Title: Homo sapiens Ladinin-1 (LAD1) (entries 1 to 248 of 497)

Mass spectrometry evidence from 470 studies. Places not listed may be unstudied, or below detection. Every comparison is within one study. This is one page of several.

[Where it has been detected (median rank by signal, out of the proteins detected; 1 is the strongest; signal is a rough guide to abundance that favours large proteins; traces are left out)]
* oocytes	#150 of 1900 (1 study)
* urothelial cells	#330 of 7500 (1 study)
* Calu-3 cells	#330 of 7400 (2 studies, 240 to 430)
* germinal vesicle oocytes	#320 of 6000 (1 study)
* SK-BR-3 cells	#300 of 5600 (3 studies, 290 to 1100)
* HaCaT cells (Homo sapiens with Human alphaherpesvirus 1)	#310 of 5800 (1 study)
* inner foreskin	#100 of 580 (1 study)
* urothelial cells (Homo sapiens with BK polyomavirus)	#360 of 7500 (1 study)
* bronchial epithelial cells (Homo sapiens with Severe acute respiratory syndrome-related coronavirus)	#320 of 5400 (1 study)
* 2-cell embryo	#350 of 6100 (1 study)
* MKN45 cells	#220 of 2400 (1 study)
* outer foreskin	#110 of 600 (1 study)
* Calu-3 cells (Homo sapiens with Severe acute respiratory syndrome coronavirus 2)	#390 of 7400 (4 studies, 340 to 530)
* luminal progenitor cells	#360 of 5800 (1 study)
* bronchial epithelial cells (Homo sapiens with Severe acute respiratory syndrome coronavirus 2)	#360 of 5400 (1 study)
* bronchial epithelial cells	#310 of 3700 (3 studies, 180 to 1100)
* NUGC-4 cells	#250 of 2300 (1 study)
* epidermal keratinocytes	#290 of 2900 (3 studies, 280 to 460)
* chorionic villus	#140 of 680 (1 study)
* epidermis of skin equivalent	#330 of 3700 (1 study)
* Hep3B2.1-7 cells	#470 of 6600 (1 study)
* KM12 cells	#440 of 5500 (2 studies, 330 to 540)
* BxPC-3 cells	#340 of 3300 (3 studies, 340 to 460)
* intestinal organoid monolayers (Homo sapiens with microbial community)	#480 of 6300 (1 study)
* tumor	#480 of 6200 (1 study)
* head and neck squamous cell carcinoma tumor	#590 of 9200 (1 study)
* LS180 cells	#640 of 11000 (1 study)
* skin organoid epidermis	#530 of 7100 (1 study)
* N/TERT-1 keratinocytes	#530 of 6900 (1 study)
* epidermis	#290 of 2100 (4 studies, 150 to 540)
* GP2d cells	#510 of 6200 (1 study)
* HPDE cells	#330 of 2500 (1 study)
* uterine fluid	#330 of 2400 (1 study)
* SW480 and SW620 cells	#410 of 3700 (1 study)
* esophagus	#400 of 3400 (5 studies, 290 to 770)
* OKF6/TERT1 cells	#450 of 4100 (1 study)
* kidney tubules	#490 of 5000 (1 study)
* HPAF-II cells	#440 of 3800 (2 studies, 300 to 570)
* OE33 cells	#480 of 4600 (2 studies, 310 to 660)
* SCC-25 cells	#410 of 3300 (1 study)
* colon goblet cells	#600 of 6800 (1 study)
* NUGC cells	#350 of 2200 (1 study)
* SCC13 cells	#500 of 4400 (1 study)
* oral squamous cell carcinoma	#530 of 4600 (1 study)
* buccal epithelial cells	#170 of 440 (1 study)
* LNCaP AI cells	#660 of 6700 (1 study)
* oral squamous cell carcinoma tissue	#340 of 1700 (1 study)
* HBEC3-KT cells	#580 of 4600 (1 study)
* SW1990 cells	#720 of 7000 (1 study)
* CFPAC-1 cells	#400 of 2200 (2 studies, 360 to 450)
* KM12L4a cells	#650 of 5600 (1 study)
* metastatic pancreatic ductal adenocarcinoma tumor	#740 of 7000 (1 study)
* pancreatic cancer cell lines	#530 of 3500 (1 study)
* jejunal enteroids	#740 of 6700 (1 study)
* transplanted colon organoids	#630 of 4700 (1 study)
* BT-20 cells	#850 of 8100 (1 study)
* vagina (microbial community with Homo sapiens)	#220 of 520 (1 study)
* Caco-2 cells (Homo sapiens with Severe acute respiratory syndrome coronavirus 2)	#680 of 5100 (4 studies, 520 to 890)
* MKN cells	#450 of 2200 (1 study)
* kidney tubulointerstitium	#790 of 6800 (1 study)
* MCF7 and T47D cells	#850 of 7400 (1 study)
* HT-29 cells	#840 of 7100 (6 studies, 260 to 2100)
* cultured breast cell line	#830 of 6900 (1 study)
* blastocyst	#760 of 5800 (1 study)
* enteroids	#800 of 6300 (1 study)
* MCF10A cells	#590 of 3400 (11 studies, middle half 490 to 880)
* HCC827 cells	#690 of 4500 (2 studies, 290 to 1100)
* gastric cancer cell lines	#900 of 7500 (1 study)
* pancreatic duct-like organoids	#770 of 5200 (2 studies, 630 to 910)
* Caco-2 cells	#770 of 4900 (4 studies, 640 to 830)
* esophageal epithelium	#560 of 2500 (1 study)
* SW620 cells	#790 of 5000 (6 studies, 630 to 1300)
* SU.86.86 cells	#990 of 7900 (1 study)
* Capan-2 cells	#560 of 2400 (3 studies, 540 to 830)
* organotypic epidermis	#940 of 6700 (1 study)
* VL-17A cells	#900 of 6100 (1 study)
* tumor interstitial fluid	#550 of 2200 (1 study)
* HaCaT cells	#590 of 2500 (9 studies, middle half 400 to 630)
* Panc 10.05 cells	#880 of 5500 (1 study)
* OVCAR-3 cells	#1000 of 7300 (3 studies, 520 to 2900)
* colorectal cancer organoids	#950 of 6200 (3 studies, 530 to 1300)
* HCT-15 cells	#930 of 5900 (2 studies, 660 to 1200)
* SNU-C5 cells	#1100 of 8000 (1 study)
* N/TERT keratinocytes	#830 of 4700 (1 study)
* SW1463 cells	#1100 of 8600 (1 study)
* prostate cancer cells	#1100 of 8400 (2 studies, 1100 to 1200)
* MDA-MB-468 cells	#920 of 5600 (5 studies, 750 to 2100)
* AsPC-1 cells	#780 of 4000 (3 studies, 630 to 850)
* HGEK-16 gingival keratinocytes	#690 of 3100 (1 study)
* SNU-C5 cells (Homo sapiens with Escherichia coli)	#1200 of 9100 (1 study)
* kidney tubular epithelial cells	#1200 of 9200 (1 study)
* limbal epithelial stem cells	#810 of 4100 (1 study)
* CuFi-5 cells	#770 of 3700 (1 study)
* colon	#840 of 4400 (6 studies, 610 to 1400)
* EGI-1 cells	#1000 of 5800 (1 study)
* kidney cortex	#900 of 4600 (2 studies, 740 to 1100)
* colon organoids	#770 of 3300 (3 studies, 620 to 860)
* colorectal adenoma	#960 of 5200 (2 studies, 930 to 990)
* NIH:OVCAR-3 cells	#940 of 4900 (1 study)
* LS174T cells	#920 of 4700 (2 studies, 830 to 1000)
* KM12C cells	#1100 of 6800 (1 study)
* HepG2 cells	#1100 of 6200 (19 studies, middle half 1000 to 2000)
* HSC-6 cells	#790 of 3200 (1 study)
* SW48 cells	#810 of 3400 (1 study)
* A431 cells	#1300 of 7900 (3 studies, 570 to 1500)
* KYSE-270 cells	#1300 of 8300 (1 study)
* HGEK-16 gingival keratinocytes (Homo sapiens with Aggregatibacter aphrophilus)	#840 of 3300 (1 study)
* stratum corneum	#870 of 3500 (1 study)
* proximal tubular epithelial cells	#1200 of 6400 (1 study)
* KM12SM cells	#1200 of 6700 (1 study)
* breast	#1100 of 5900 (1 study)
* urothelial tumor cells	#910 of 3700 (1 study)
* low-grade serous ovarian carcinoma cell lines	#1100 of 5500 (1 study)
* jejunal mucosa	#1200 of 6400 (1 study)
* SW480 cells	#1200 of 6400 (8 studies, middle half 1000 to 1400)
* HGEK-16 gingival keratinocytes (Homo sapiens with Aggregatibacter actinomycetemcomitans)	#880 of 3300 (1 study)
* OE19 cells	#870 of 3200 (1 study)
* keratinocytes	#980 of 4100 (6 studies, 150 to 2300)
* BeWo b30 cells	#970 of 4000 (1 study)
* ABC-1 cells	#890 of 3300 (1 study)
* renal proximal tubular epithelial cells	#1400 of 7500 (1 study)
* MFM223 and MDA-MB-231 cells	#1300 of 6900 (1 study)
* AGS cells	#1200 of 5300 (3 studies, 1000 to 4700)
* A431/CCKBR cells	#940 of 3500 (1 study)
* intrahepatic cholangiocarcinoma cell lines	#830 of 2700 (1 study)
* skin	#950 of 3400 (11 studies, middle half 530 to 1100)
* BPH1 cells	#640 of 1600 (1 study)
* pancreatic tumor	#1200 of 5100 (4 studies, 820 to 1500)
* pancreatic islets	#1100 of 4700 (3 studies, 810 to 3400)
* NCM460 cells	#610 of 1300 (1 study)
* renal proximal tubular epithelial cells (Homo sapiens with BK polyomavirus)	#1400 of 7500 (1 study)
* PL45 cells	#830 of 2500 (1 study)
* LNCaP cells	#1100 of 4000 (7 studies, 480 to 3000)
* pancreatic ductal adenocarcinoma cells	#640 of 1400 (1 study)
* skin dermal-epidermal junction	#510 of 920 (1 study)
* urothelial tumoroids	#1000 of 3800 (1 study)
* HGEK-16 gingival keratinocytes (Homo sapiens with Aggregatibacter aphrophilus with Aggregatibacter actinomycetemcomitans)	#980 of 3300 (1 study)
* jejunal enterocytes	#1300 of 6200 (1 study)
* epithelium overlying fibroblastic foci	#880 of 2500 (1 study)
* DLD-1 cells	#1100 of 3800 (9 studies, middle half 850 to 1400)
* intestinal epithelial cell monolayers	#1300 of 5500 (1 study)
* liver spheroids	#1400 of 5900 (1 study)
* choroid plexus organoids	#1500 of 6300 (1 study)
* RT-112 cells	#940 of 2600 (2 studies, 720 to 1200)
* duodenum	#640 of 1200 (1 study)
* alveolar type 2 epithelial cells	#950 of 2600 (1 study)
* IGROV1 cells	#1400 of 5200 (1 study)
* LS1034 cells	#1700 of 7900 (1 study)
* rectal cancer	#1200 of 4000 (1 study)
* C3A cells	#1100 of 3400 (1 study)
* intestine	#950 of 2400 (2 studies, 520 to 1400)
* OECM-1 cells	#1600 of 6700 (1 study)
* NCI-H1568 cells	#1700 of 7200 (1 study)
* ileum	#1200 of 3500 (1 study)
* liver metastasis	#1700 of 7000 (1 study)
* ileal surface epithelium	#640 of 1100 (1 study)
* VCaP cells	#1600 of 6300 (2 studies, 1400 to 1800)
* H441 cells	#1800 of 7600 (3 studies, 1600 to 3400)
* skin tumor	#1600 of 6500 (1 study)
* exocrine pancreas	#1600 of 5800 (2 studies, 1400 to 1700)
* EBC-1 cells	#1500 of 5000 (2 studies, 1200 to 1700)
* gingiva	#800 of 1400 (1 study)
* pancreatic neuroendocrine neoplasm	#1800 of 7000 (1 study)
* JSQ-3 cells	#1200 of 3300 (1 study)
* JJN-3 cells	#2000 of 8400 (1 study)
* liver microtissues	#770 of 1300 (1 study)
* 22Rv1 cells	#1500 of 5200 (7 studies, 1500 to 3300)
* ovarian carcinoma	#1400 of 4400 (1 study)
* pancreas	#1300 of 3600 (6 studies, 490 to 1500)
* HPAC cells	#1100 of 2400 (3 studies, 840 to 1100)
* SCC61 cells	#1300 of 3300 (1 study)
* Huh7 cells	#1900 of 7600 (7 studies, 890 to 4500)
* RMG-1 cells	#1100 of 2500 (1 study)
* HCT116 cells	#1600 of 5400 (32 studies, middle half 1300 to 1900)
* dermal interstitial fluid	#820 of 1300 (1 study)
* BT-474 cells	#1700 of 5800 (4 studies, 1200 to 2900)
* SQ20B cells	#1300 of 3200 (1 study)
* colon cancer cells	#1800 of 6100 (1 study)
* HCCLM3 cells	#1800 of 5800 (1 study)
* ascending colon	#1100 of 2300 (1 study)
* H1975 cells	#1300 of 3000 (1 study)
* pancreatic stroma	#1700 of 5300 (1 study)
* monocyte-derived mature dendritic cells	#1500 of 3900 (1 study)
* bile duct	#1600 of 4600 (1 study)
* exocrine pancreas parenchyma	#1200 of 2500 (1 study)
* colorectal tumor	#1500 of 4000 (5 studies, 840 to 2500)
* MCF7-TR cells	#860 of 1300 (1 study)
* pancreatic tumor epithelium	#1400 of 3200 (1 study)
* mature monocyte-derived dendritic cells	#1500 of 3800 (1 study)
* LP-1 cells	#2200 of 8100 (1 study)
* MCF-7 cells	#1700 of 4600 (30 studies, middle half 1000 to 2000)
* monocyte-derived mature dendritic cells (Homo sapiens with Human alphaherpesvirus 1)	#1500 of 3900 (1 study)
* mature monocyte-derived dendritic cells (Homo sapiens with human herpesvirus 1)	#1500 of 3800 (1 study)
* patient-derived tumoroids	#2000 of 6600 (1 study)
* primary hepatocytes	#1800 of 5400 (2 studies, 1800 to 1900)
* trophoblast stem cells	#1800 of 5200 (2 studies, 1600 to 2000)
* RPTEC/TERT1 cells	#1500 of 3300 (2 studies)
* colon mucosa	#1600 of 3700 (4 studies, 1100 to 2300)
* mammary epithelial and breast cancer cell lines	#1700 of 4300 (1 study)
* kidney	#1400 of 3100 (8 studies, middle half 690 to 1700)
* breast cell lines	#1300 of 2300 (1 study)
* lung	#2500 of 8800 (3 studies, 2500 to 2600)
* prostate cancer organoids	#2300 of 7100 (1 study)
* Huh1 cells	#2100 of 5900 (2 studies)
* amnion	#1300 of 2100 (1 study)
* stem cell-derived islets	#1900 of 4700 (1 study)
* placental villi (Homo sapiens with Zika virus)	#1600 of 3200 (1 study)
* Ishikawa cells	#2100 of 5400 (2 studies, 1600 to 2600)
* placental villi	#1600 of 3200 (1 study)
* sputum	#1200 of 1800 (1 study)
* VM-Cub-1 cells	#1400 of 2400 (1 study)
* melanoma	#2300 of 6100 (2 studies, 2200 to 2400)
* MDA-MB-231-LM2 cells	#2300 of 5600 (1 study)
* mature monocyte-derived dendritic cells (Homo sapiens with human herpesvirus 2)	#1900 of 3800 (1 study)
* NCI-H292 cells	#1400 of 2000 (1 study)
* 1411H cells	#1400 of 2100 (1 study)
* hepatocyte spheroids	#1800 of 3400 (2 studies, 1600 to 2000)
* nasal epithelium ALI culture (Homo sapiens with Severe acute respiratory syndrome coronavirus 2)	#2000 of 4300 (1 study)
* SNU-423 cells	#2500 of 6600 (1 study)
* ovarian tumor	#2700 of 7300 (3 studies, 2100 to 2900)
* cancer cell lines	#2600 of 6600 (1 study)
* tonsil	#2300 of 5000 (1 study)
* monocyte-derived mature dendritic cells (Homo sapiens with Human alphaherpesvirus 2)	#2100 of 3900 (1 study)
* hepatocytes	#2200 of 4300 (6 studies, 1500 to 2400)
* trophectoderm-like cells	#3100 of 8600 (1 study)
* NCI-H1975 cells	#1900 of 3000 (1 study)
* intracellular in epithelial cells (Pseudomonas aeruginosa with Homo sapiens)	#2200 of 4200 (1 study)
* urinary bladder	#2300 of 4600 (1 study)
* lung tumor	#2600 of 5700 (4 studies, 2100 to 4500)
* NCI-H660 cells	#3300 of 9500 (1 study)
* embryoid bodies	#3400 of 9500 (1 study)
* T47D cells	#2600 of 5700 (4 studies, 1700 to 4000)
* lung adenocarcinoma cells	#2900 of 7100 (2 studies, 470 to 5400)
* TT cells	#3100 of 8100 (1 study)
* placenta barrier model	#2900 of 7000 (1 study)
* Huh7 cells (Homo sapiens with SARS coronavirus)	#2800 of 6500 (1 study)
* induced pluripotent stem cells	#3100 of 7800 (10 studies, middle half 2700 to 3500)
* Huh7 cells (Homo sapiens with MERS coronavirus)	#2900 of 6900 (1 study)
* nasal epithelium ALI culture	#2300 of 4300 (1 study)
* breast tumor	#2400 of 4400 (4 studies, 2100 to 2600)
* honeycomb cyst airway	#2200 of 3500 (1 study)
* embryonic stem cells	#3400 of 8100 (4 studies, 2000 to 4800)
* PC-3 cells	#2800 of 5700 (6 studies, 1000 to 3900)
* liver	#2600 of 4700 (13 studies, middle half 2000 to 3000)
* H9 embryonic stem cells	#2500 of 4600 (1 study)
* ChiPS4 cells	#2400 of 3900 (1 study)
* PSN1 cells	#3600 of 8900 (1 study)
* SCaBER cells	#2800 of 5400 (1 study)